== PA3468 Mechanosensing system component YbdG, Pseudomonas aeruginosa ==

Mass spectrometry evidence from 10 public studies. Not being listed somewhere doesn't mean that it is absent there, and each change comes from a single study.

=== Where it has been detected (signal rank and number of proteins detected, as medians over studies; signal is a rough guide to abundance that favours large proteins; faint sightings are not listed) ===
* cultured cells (Pseudomonas aeruginosa with Pseudomonas phage WCHPA-P1) [#470 of 3400 (1 study)]
* cultured cells [#1100 of 3100 (8 studies, middle half 870 to 1300)]
* cultured cells (Pseudomonas aeruginosa with Pseudomonas phage phiKZ) [#1100 of 3000 (2 studies, 930 to 1400)]
* intracellular in epithelial cells (Pseudomonas aeruginosa with Homo sapiens) [#2500 of 4200 (1 study)]

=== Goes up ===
* Pseudomonas aeruginosa clinical isolate LESB58 grown in cation-adjusted Mueller-Hinton broth | carbenicillin (4 h) vs untreated 4 h control | 2.1× (n=4)